**Leishmania donovani LDBPK_050850 C2HC/C3H-type domain-containing protein**

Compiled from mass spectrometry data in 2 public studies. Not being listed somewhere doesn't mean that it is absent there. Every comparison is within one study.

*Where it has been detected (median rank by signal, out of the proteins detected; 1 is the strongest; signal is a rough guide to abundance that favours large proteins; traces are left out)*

- axenic amastigotes | #960 of 2500 (1 study)
- cultured cells | #1700 of 5800 (2 studies)

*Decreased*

- 48 h putrescine starvation vs putrescine-supplemented 0 h — Leishmania donovani ornithine decarboxylase deletion (del-odc) promastigotes — 1.3× (n=3)